# Galactose versus glucose as sole sugar in Mycobacterium tuberculosis-infected mouse bone marrow-derived macrophages: TCA cycle intermediates

Mouse bone marrow-derived macrophages infected with Mycobacterium tuberculosis were grown for 24 hours in DMEM with either 10 mM galactose or 10 mM glucose as the only sugar. Galactose enters glycolysis slowly, through the Leloir pathway, and gives little net ATP from glycolysis. This forces cells to rely on mitochondrial oxidative phosphorylation, whereas glucose supports high glycolytic flux. A targeted LC-MS/MS panel measured pyruvate, lactate and TCA cycle intermediates.

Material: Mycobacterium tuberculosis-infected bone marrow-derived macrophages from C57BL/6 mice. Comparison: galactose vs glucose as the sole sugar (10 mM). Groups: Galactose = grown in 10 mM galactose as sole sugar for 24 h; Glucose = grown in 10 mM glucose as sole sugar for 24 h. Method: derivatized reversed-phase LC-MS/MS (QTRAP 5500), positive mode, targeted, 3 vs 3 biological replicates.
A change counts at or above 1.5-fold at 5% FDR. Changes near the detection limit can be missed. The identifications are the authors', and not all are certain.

Of 8 compounds compared, none was higher and 2 lower in “Galactose” than in “Glucose”.

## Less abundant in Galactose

| Name | Factor |
| --- | --- |
| Pyruvic acid | 1.8-fold |
| 2-Oxoglutaric acid | 1.7-fold |

Pyruvate and 2-oxoglutarate were lower in galactose. Lower pyruvate is expected when glycolytic flux is reduced by the slow entry of galactose into glycolysis.